## At5g44730 (T19K24.16), Arabidopsis thaliana

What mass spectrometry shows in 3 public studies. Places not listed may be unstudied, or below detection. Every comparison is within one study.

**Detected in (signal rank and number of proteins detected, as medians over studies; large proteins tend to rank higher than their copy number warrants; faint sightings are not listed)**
- seed	#2000 of 7800 (1 study)
- whole plant	#5600 of 10000 (1 study)

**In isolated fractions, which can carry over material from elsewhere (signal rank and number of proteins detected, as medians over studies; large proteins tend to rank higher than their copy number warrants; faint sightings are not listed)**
- cell suspension culture, soluble fraction	#960 of 6000 (1 study)